## Cholesteryl sulfate

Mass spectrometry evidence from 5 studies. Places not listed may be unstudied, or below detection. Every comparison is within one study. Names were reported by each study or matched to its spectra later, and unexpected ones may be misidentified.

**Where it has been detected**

blood plasma (Homo sapiens)  1 study
cerebrospinal fluid (Homo sapiens)  1 study
heart (Mus musculus)  1 study
feces (Mus musculus)  1 study
CD8+ T cells (Mus musculus)  1 study